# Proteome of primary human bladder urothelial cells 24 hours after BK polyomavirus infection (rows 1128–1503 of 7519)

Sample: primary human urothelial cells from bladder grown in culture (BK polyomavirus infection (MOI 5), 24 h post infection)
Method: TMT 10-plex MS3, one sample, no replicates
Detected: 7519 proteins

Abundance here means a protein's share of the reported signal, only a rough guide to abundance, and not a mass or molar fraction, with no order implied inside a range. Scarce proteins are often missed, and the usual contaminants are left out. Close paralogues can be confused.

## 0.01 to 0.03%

| gene | description |
| --- | --- |
| AAK1 | AP2-associated protein kinase 1 |
| AASDHPPT | L-aminoadipate-semialdehyde dehydrogenase-phosphopantetheinyl transferase |
| ACAT1 | Acetyl-CoA acetyltransferase, mitochondrial |
| ACOX1 | Peroxisomal acyl-coenzyme A oxidase 1 |
| ACTL6A | Actin-like protein 6A |
| ACY1 | Aminoacylase-1 |
| ADAM10 | Disintegrin and metalloproteinase domain-containing protein 10 |
| ADSS2 | Adenylosuccinate synthetase isozyme 2 |
| AFTPH | Aftiphilin |
| AGPS | Alkyldihydroxyacetonephosphate synthase, peroxisomal |
| AK3 | GTP:AMP phosphotransferase AK3, mitochondrial |
| AKR1A1 | Aldo-keto reductase family 1 member A1 |
| AKR1C3 | Aldo-keto reductase family 1 member C3 |
| ALCAM | CD166 antigen |
| ALDOC | Fructose-bisphosphate aldolase C |
| ANKLE2 | Ankyrin repeat and LEM domain-containing protein 2 |
| ANP32A | Acidic leucine-rich nuclear phosphoprotein 32 family member A |
| AP1B1 | AP-1 complex subunit beta-1 |
| AP1M2 | AP-1 complex subunit mu-2 |
| AP2A2 | AP-2 complex subunit alpha-2 |
| APOL2 | Apolipoprotein L2 |
| APP | Amyloid-beta precursor protein |
| ARF3 | ADP-ribosylation factor 3 |
| ARHGAP1 | Rho GTPase-activating protein 1 |
| ARHGAP21 | Rho GTPase-activating protein 21 |
| ARHGAP29 | Rho GTPase-activating protein 29 |
| ARHGDIA | Rho GDP-dissociation inhibitor 1 |
| ARHGEF5 | Rho guanine nucleotide exchange factor 5 |
| ARIH1 | E3 ubiquitin-protein ligase ARIH1 |
| ATAD1 | Outer mitochondrial transmembrane helix translocase |
| ATP13A1 | Endoplasmic reticulum transmembrane helix translocase |
| ATP2B4 | Plasma membrane calcium-transporting ATPase 4 |
| ATP6V0A1 | V-type proton ATPase 116 kDa subunit a 1 |
| ATXN10 | Ataxin-10 |
| BAG3 | BAG family molecular chaperone regulator 3 |
| BASP1 | Brain acid soluble protein 1 |
| BAZ1A | Bromodomain adjacent to zinc finger domain protein 1A |
| BLMH | Bleomycin hydrolase |
| BMS1 | Ribosome biogenesis protein BMS1 homolog |
| BOP1 | Ribosome biogenesis protein BOP1 |
| BPNT1 | 3'(2'),5'-bisphosphate nucleotidase 1 |
| BROX | BRO1 domain-containing protein BROX |
| CALU | Calumenin |
| CAMSAP1 | Calmodulin-regulated spectrin-associated protein 1 |
| CASK | Peripheral plasma membrane protein CASK |
| CASP1 | Caspase-1 |
| CASP6 | Caspase-6 |
| CAT | Catalase |
| CAV1 | Caveolin-1 |
| CBS | Cystathionine beta-synthase |
| CBX5 | Chromobox protein homolog 5 |
| CCDC22 | Coiled-coil domain-containing protein 22 |
| CCDC25 | Coiled-coil domain-containing protein 25 |
| CCDC6 | Coiled-coil domain-containing protein 6 |
| CCDC88C | Protein Daple |
| CDCP1 | CUB domain-containing protein 1 |
| CDH3 | Cadherin-3 |
| CDV3 | Protein CDV3 homolog |
| CEBPZ | CCAAT/enhancer-binding protein zeta |
| CEP170 | Centrosomal protein of 170 kDa |
| CHAMP1 | Chromosome alignment-maintaining phosphoprotein 1 |
| CHD2 | Chromodomain-helicase-DNA-binding protein 2 |
| CHMP1A | Charged multivesicular body protein 1a |
| CIT | Citron Rho-interacting kinase |
| CMAS | N-acylneuraminate cytidylyltransferase |
| CMPK1 | UMP-CMP kinase |
| CNP | 2',3'-cyclic-nucleotide 3'-phosphodiesterase |
| COG1 | Conserved oligomeric Golgi complex subunit 1 |
| COLGALT1 | Procollagen galactosyltransferase 1 |
| COPG2 | Coatomer subunit gamma-2 |
| CPNE3 | Copine-3 |
| CPSF2 | Cleavage and polyadenylation specificity factor subunit 2 |
| CPSF3 | Cleavage and polyadenylation specificity factor subunit 3 |
| CRABP2 | Cellular retinoic acid-binding protein 2 |
| CRK | Adapter molecule crk |
| CSRP1 | Cysteine and glycine-rich protein 1 |
| CTNNBL1 | Beta-catenin-like protein 1 |
| CTPS1 | CTP synthase 1 |
| CTSB | Cathepsin B |
| CUL4A | Cullin-4A |
| CUL5 | Cullin-5 |
| CUTA | Protein CutA |
| CYFIP2 | Cytoplasmic FMR1-interacting protein 2 |
| DBT | Lipoamide acyltransferase component of branched-chain alpha-keto acid dehydrogenase complex, mitochondrial |
| DCXR | L-xylulose reductase |
| DDAH1 | N(G),N(G)-dimethylarginine dimethylaminohydrolase 1 |
| DDX19B | ATP-dependent RNA helicase DDX19B |
| DECR1 | 2,4-dienoyl-CoA reductase [(3E)-enoyl-CoA-producing], mitochondrial |
| DHRS4 | Dehydrogenase/reductase SDR family member 4 |
| DHX36 | ATP-dependent DNA/RNA helicase DHX36 |
| DICER1 | Endoribonuclease Dicer |
| DIDO1 | Death-inducer obliterator 1 |
| DIP2B | Disco-interacting protein 2 homolog B |
| DLST | Dihydrolipoyllysine-residue succinyltransferase component of 2-oxoglutarate dehydrogenase complex, mitochondrial |
| DNAJA1 | DnaJ homolog subfamily A member 1 |
| DNM2 | Dynamin-2 |
| DNM3 | Dynamin-3 |
| DOCK1 | Dedicator of cytokinesis protein 1 |
| DPCD | Protein DPCD |
| DPYSL3 | Dihydropyrimidinase-related protein 3 |
| DRG1 | Developmentally-regulated GTP-binding protein 1 |
| DSG2 | Desmoglein-2 |
| DSTN | Destrin |
| DTX3L | E3 ubiquitin-protein ligase DTX3L |
| DYNC1LI1 | Cytoplasmic dynein 1 light intermediate chain 1 |
| DYNC2H1 | Cytoplasmic dynein 2 heavy chain 1 |
| DYNLL1 | Dynein light chain 1, cytoplasmic |
| ECH1 | Delta(3,5)-Delta(2,4)-dienoyl-CoA isomerase, mitochondrial |
| EDC4 | Enhancer of mRNA-decapping protein 4 |
| EHHADH | Peroxisomal bifunctional enzyme |
| EIF5A | Eukaryotic translation initiation factor 5A-1 |
| ELAC2 | Zinc phosphodiesterase ELAC protein 2 |
| ERAP2 | Endoplasmic reticulum aminopeptidase 2 |
| ERCC6L | DNA excision repair protein ERCC-6-like |
| ESYT2 | Extended synaptotagmin-2 |
| EXOC4 | Exocyst complex component 4 |
| EXOC5 | Exocyst complex component 5 |
| EXOC8 | Exocyst complex component 8 |
| F11R | Junctional adhesion molecule A |
| F3 | Tissue factor |
| FAM114A2 | Protein FAM114A2 |
| FAT2 | Protocadherin Fat 2 |
| FDFT1 | Squalene synthase |
| FERMT1 | Fermitin family homolog 1 |
| FHL1 | Four and a half LIM domains protein 1 |
| FKBP15 | FK506-binding protein 15 |
| FTSJ3 | pre-rRNA 2'-O-ribose RNA methyltransferase FTSJ3 |
| FXR1 | RNA-binding protein FXR1 |
| GALNT2 | Polypeptide N-acetylgalactosaminyltransferase 2 |
| GAN | Gigaxonin |
| GAPVD1 | GTPase-activating protein and VPS9 domain-containing protein 1 |
| GBF1 | Golgi-specific brefeldin A-resistance guanine nucleotide exchange factor 1 |
| GBP1 | Guanylate-binding protein 1 |
| GGCT | Gamma-glutamylcyclotransferase |
| GIT1 | ARF GTPase-activating protein GIT1 |
| GLMN | Glomulin |
| GNL2 | Nucleolar GTP-binding protein 2 |
| GPHN | Gephyrin |
| GRSF1 | G-rich sequence factor 1 |
| GSDME | Gasdermin-E |
| GSR | Glutathione reductase, mitochondrial |
| GTF2F2 | General transcription factor IIF subunit 2 |
| GTF3C1 | General transcription factor 3C polypeptide 1 |
| GTF3C4 | General transcription factor 3C polypeptide 4 |
| H2AX | Histone H2AX |
| H3BN98 | 40S ribosomal protein S15a |
| HAUS6 | HAUS augmin-like complex subunit 6 |
| HEATR5B | HEAT repeat-containing protein 5B |
| HMBS | Porphobilinogen deaminase |
| HMOX2 | Heme oxygenase 2 |
| HPRT1 | Hypoxanthine-guanine phosphoribosyltransferase |
| HSD17B10 | 3-hydroxyacyl-CoA dehydrogenase type-2 |
| HTT | Huntingtin |
| IGF2BP3 | Insulin-like growth factor 2 mRNA-binding protein 3 |
| IL1RN | Interleukin-1 receptor antagonist protein |
| ILK | Scaffold protein ILK |
| IMPDH1 | Inosine-5'-monophosphate dehydrogenase 1 |
| ITPR1 | Inositol 1,4,5-trisphosphate-gated calcium channel ITPR1 |
| JPT2 | Jupiter microtubule associated homolog 2 |
| KIF11 | Kinesin-like protein KIF11 |
| KIF15 | Kinesin-like protein KIF15 |
| KIF1B | Kinesin-like protein KIF1B |
| KIF1C | Kinesin-like protein KIF1C |
| KIF21A | Kinesin-like protein KIF21A |
| KIF5A | Kinesin heavy chain isoform 5A |
| KIZ | Centrosomal protein kizuna |
| KMT2A | Histone-lysine N-methyltransferase 2A |
| KPNA3 | Importin subunit alpha-4 |
| KRR1 | KRR1 small subunit processome component homolog |
| LMAN1 | Protein ERGIC-53 |
| LNPEP | Leucyl-cystinyl aminopeptidase |
| LPP | Lipoma-preferred partner |
| LRRC8C | Volume-regulated anion channel subunit LRRC8C |
| LRSAM1 | E3 ubiquitin-protein ligase LRSAM1 |
| LSG1 | Large subunit GTPase 1 homolog |
| LUC7L3 | Luc7-like protein 3 |
| LYPLA2 | Acyl-protein thioesterase 2 |
| MAGED2 | Melanoma-associated antigen D2 |
| MAP1B | Microtubule-associated protein 1B |
| MAP2K1 | Dual specificity mitogen-activated protein kinase kinase 1 |
| MAP2K3 | Dual specificity mitogen-activated protein kinase kinase 3 |
| MAP7 | Ensconsin |
| MARK2 | Serine/threonine-protein kinase MARK2 |
| MCM3AP | Germinal-center associated nuclear protein |
| MCM5 | DNA replication licensing factor MCM5 |
| MCM7 | DNA replication licensing factor MCM7 |
| MDN1 | Midasin |
| MET | Hepatocyte growth factor receptor |
| MICALL2 | MICAL-like protein 2 |
| MON2 | Protein MON2 homolog |
| MOSPD2 | Motile sperm domain-containing protein 2 |
| MPP7 | MAGUK p55 subfamily member 7 |
| MPRIP | Myosin phosphatase Rho-interacting protein |
| MRE11 | Double-strand break repair protein MRE11 |
| MRPS28 | Small ribosomal subunit protein bS1m |
| MRPS31 | Small ribosomal subunit protein mS31 |
| MSH6 | DNA mismatch repair protein Msh6 |
| MT1G | Metallothionein-1G |
| MTHFD2 | Bifunctional methylenetetrahydrofolate dehydrogenase/cyclohydrolase, mitochondrial |
| MYDGF | Myeloid-derived growth factor |
| NCAPH | Condensin complex subunit 2 |
| NDUFA10 | NADH dehydrogenase [ubiquinone] 1 alpha subcomplex subunit 10, mitochondrial |
| NDUFV1 | NADH dehydrogenase [ubiquinone] flavoprotein 1, mitochondrial |
| NFKB1 | Nuclear factor NF-kappa-B p105 subunit |
| NIPSNAP3A | Protein NipSnap homolog 3A |
| NIT2 | Omega-amidase NIT2 |
| NMT1 | Glycylpeptide N-tetradecanoyltransferase 1 |
| NMT2 | Glycylpeptide N-tetradecanoyltransferase 2 |
| NOL11 | Nucleolar protein 11 |
| NOL6 | Nucleolar protein 6 |
| NOP16 | Nucleolar protein 16 |
| NOTCH2 | Neurogenic locus notch homolog protein 2 |
| NSDHL | Sterol-4-alpha-carboxylate 3-dehydrogenase, decarboxylating |
| NSFL1C | NSFL1 cofactor p47 |
| NUCB1 | Nucleobindin-1 |
| NUCB2 | Nucleobindin-2 |
| NUFIP2 | FMR1-interacting protein NUFIP2 |
| OAS3 | 2'-5'-oligoadenylate synthase 3 |
| OCRL | Inositol polyphosphate 5-phosphatase OCRL |
| OGT | UDP-N-acetylglucosamine--peptide N-acetylglucosaminyltransferase 110 kDa subunit |
| OSBPL8 | Oxysterol-binding protein-related protein 8 |
| PACS1 | Phosphofurin acidic cluster sorting protein 1 |
| PADI3 | Protein-arginine deiminase type-3 |
| PAK1 | Serine/threonine-protein kinase PAK 1 |
| PALM2AKAP2 | PALM2-AKAP2 fusion protein |
| PANK4 | 4'-phosphopantetheine phosphatase |
| PAPSS1 | Bifunctional 3'-phosphoadenosine 5'-phosphosulfate synthase 1 |
| PATJ | InaD-like protein |
| PCYT1A | Choline-phosphate cytidylyltransferase A |
| PDLIM7 | PDZ and LIM domain protein 7 |
| PDPK1 | 3-phosphoinositide-dependent protein kinase 1 |
| PDXK | Pyridoxal kinase |
| PDZD8 | PDZ domain-containing protein 8 |
| PGM2 | Phosphopentomutase |
| PGM3 | Phosphoacetylglucosamine mutase |
| PHF2 | Lysine-specific demethylase PHF2 |
| PHF3 | PHD finger protein 3 |
| PHLDB2 | Pleckstrin homology-like domain family B member 2 |
| PI4K2A | Phosphatidylinositol 4-kinase type 2-alpha |
| PIK3C3 | Phosphatidylinositol 3-kinase catalytic subunit type 3 |
| PLEKHA7 | Pleckstrin homology domain-containing family A member 7 |
| PLOD2 | Procollagen-lysine,2-oxoglutarate 5-dioxygenase 2 |
| PLOD3 | Multifunctional procollagen lysine hydroxylase and glycosyltransferase LH3 |
| PLPBP | Pyridoxal phosphate homeostasis protein |
| PLXNA1 | Plexin-A1 |
| PML | Protein PML |
| PNPLA6 | Patatin-like phospholipase domain-containing protein 6 |
| POLR1E | DNA-directed RNA polymerase I subunit RPA49 |
| POLR3B | DNA-directed RNA polymerase III subunit RPC2 |
| POP1 | Ribonucleases P/MRP protein subunit POP1 |
| PPFIA1 | Liprin-alpha-1 |
| PPID | Peptidyl-prolyl cis-trans isomerase D |
| PPME1 | Protein phosphatase methylesterase 1 |
| PPP1R18 | Phostensin |
| PRDX4 | Peroxiredoxin-4 |
| PRPF31 | U4/U6 small nuclear ribonucleoprotein Prp31 |
| PRPF4 | U4/U6 small nuclear ribonucleoprotein Prp4 |
| PRPS2 | Ribose-phosphate pyrophosphokinase 2 |
| PRRC2B | Protein PRRC2B |
| PSMA2 | Proteasome subunit alpha type-2 |
| PSMA3 | Proteasome subunit alpha type-3 |
| PSMA6 | Proteasome subunit alpha type-6 |
| PSMA7 | Proteasome subunit alpha type-7 |
| PSMB5 | Proteasome subunit beta type-5 |
| PSMD5 | 26S proteasome non-ATPase regulatory subunit 5 |
| PSMD7 | 26S proteasome non-ATPase regulatory subunit 7 |
| PTER | N-acetyltaurine hydrolase |
| PTPN12 | Tyrosine-protein phosphatase non-receptor type 12 |
| PUS7 | Pseudouridylate synthase 7 homolog |
| QDPR | Dihydropteridine reductase |
| RAB6B | Ras-related protein Rab-6B |
| RAB7A | Ras-related protein Rab-7a |
| RABEP1 | Rab GTPase-binding effector protein 1 |
| RAD23B | UV excision repair protein RAD23 homolog B |
| RAI1 | Retinoic acid-induced protein 1 |
| RAP1A | Ras-related protein Rap-1A |
| RBBP6 | E3 ubiquitin-protein ligase RBBP6 |
| RBM12 | RNA-binding protein 12 |
| RBM15 | RNA-binding protein 15 |
| RBM8A | RNA-binding protein 8A |
| RCC2 | Protein RCC2 |
| RCN2 | Reticulocalbin-2 |
| RDH13 | Retinol dehydrogenase 13 |
| REEP5 | Receptor expression-enhancing protein 5 |
| RFC4 | Replication factor C subunit 4 |
| RFC5 | Replication factor C subunit 5 |
| RHOC | Rho-related GTP-binding protein RhoC |
| RIF1 | Telomere-associated protein RIF1 |
| RIN1 | Ras and Rab interactor 1 |
| RNF20 | E3 ubiquitin-protein ligase BRE1A |
| RPL12 | Large ribosomal subunit protein uL11 |
| RPL27A | Large ribosomal subunit protein uL15 |
| RPL29 | Large ribosomal subunit protein eL29 |
| RPN2 | Dolichyl-diphosphooligosaccharide--protein glycosyltransferase subunit 2 |
| RPS12 | Small ribosomal subunit protein eS12 |
| RPS26 | Small ribosomal subunit protein eS26 |
| RPS28 | Small ribosomal subunit protein eS28 |
| RPS6KA3 | Ribosomal protein S6 kinase alpha-3 |
| RPS8 | Small ribosomal subunit protein eS8 |
| RRP1B | Ribosomal RNA processing protein 1 homolog B |
| RTKN | Rhotekin |
| RTN4 | Reticulon-4 |
| RUFY1 | RUN and FYVE domain-containing protein 1 |
| S100A16 | Protein S100-A16 |
| S100P | Protein S100-P |
| SBDS | Ribosome maturation protein SBDS |
| SCFD1 | Sec1 family domain-containing protein 1 |
| SEC23A | Protein transport protein Sec23A |
| SEC24C | Protein transport protein Sec24C |
| SEH1L | Nucleoporin SEH1 |
| SERPINE1 | Plasminogen activator inhibitor 1 |
| SF3A2 | Splicing factor 3A subunit 2 |
| SF3A3 | Splicing factor 3A subunit 3 |
| SKP1 | S-phase kinase-associated protein 1 |
| SLMAP | Sarcolemmal membrane-associated protein |
| SNRPD2 | Small nuclear ribonucleoprotein Sm D2 |
| SNX6 | Sorting nexin-6 |
| SORD | Sorbitol dehydrogenase |
| SPAG1 | Sperm-associated antigen 1 |
| SPATS2 | Spermatogenesis-associated serine-rich protein 2 |
| SPECC1 | Cytospin-B |
| SPECC1L | Cytospin-A |
| SRI | Sorcin |
| SRM | Spermidine synthase |
| SRSF1 | Serine/arginine-rich splicing factor 1 |
| STRN | Striatin |
| STUB1 | E3 ubiquitin-protein ligase CHIP |
| SUB1 | Activated RNA polymerase II transcriptional coactivator p15 |
| SUCLG2 | Succinate--CoA ligase [GDP-forming] subunit beta, mitochondrial |
| SUGT1 | Protein SGT1 homolog |
| TANC1 | Protein TANC1 |
| TANC2 | Protein TANC2 |
| TAOK1 | Serine/threonine-protein kinase TAO1 |
| TAOK3 | Serine/threonine-protein kinase TAO3 |
| TBL2 | Transducin beta-like protein 2 |
| TBL3 | Transducin beta-like protein 3 |
| TFAM | Transcription factor A, mitochondrial |
| TGFBI | Transforming growth factor-beta-induced protein ig-h3 |
| TGOLN2 | Trans-Golgi network integral membrane protein 2 |
| THADA | tRNA (32-2'-O)-methyltransferase regulator THADA |
| TKFC | Triokinase/FMN cyclase |
| TMOD3 | Tropomodulin-3 |
| TMX3 | Protein disulfide-isomerase TMX3 |
| TNC | Tenascin |
| TNS4 | Tensin-4 |
| TP53I3 | Quinone oxidoreductase PIG3 |
| TRAPPC8 | Trafficking protein particle complex subunit 8 |
| TRMT5 | tRNA (guanine(37)-N(1))-methyltransferase |
| TUBB | Tubulin beta chain |
| TUT7 | Terminal uridylyltransferase 7 |
| TXLNA | Alpha-taxilin |
| TXNDC9 | Thioredoxin domain-containing protein 9 |
| TXNL1 | Thioredoxin-like protein 1 |
| TXNRD1 | Thioredoxin reductase 1, cytoplasmic |
| U2AF1 | Splicing factor U2AF 35 kDa subunit |
| U2SURP | U2 snRNP-associated SURP motif-containing protein |
| UBAP2 | Ubiquitin-associated protein 2 |
| UBE2Z | Ubiquitin-conjugating enzyme E2 Z |
| UCHL3 | Ubiquitin carboxyl-terminal hydrolase isozyme L3 |
| USP8 | Ubiquitin carboxyl-terminal hydrolase 8 |
| UTP11 | Probable U3 small nucleolar RNA-associated protein 11 |
| UTP15 | U3 small nucleolar RNA-associated protein 15 homolog |
| VAPB | Vesicle-associated membrane protein-associated protein B/C |
| VASP | Vasodilator-stimulated phosphoprotein |
| VAV2 | Guanine nucleotide exchange factor VAV2 |
| VDAC3 | Non-selective voltage-gated ion channel VDAC3 |
| WASHC5 | WASH complex subunit 5 |
| WDHD1 | WD repeat and HMG-box DNA-binding protein 1 |
| WDR36 | WD repeat-containing protein 36 |
| WDR70 | WD repeat-containing protein 70 |
| XPO5 | Exportin-5 |
| YAP1 | Transcriptional coactivator YAP1 |
| ZC3H7B | Zinc finger CCCH domain-containing protein 7B |
| ZC3HAV1 | Zinc finger CCCH-type antiviral protein 1 |
| ZMPSTE24 | CAAX prenyl protease 1 homolog |
| ZPR1 | Zinc finger protein ZPR1 |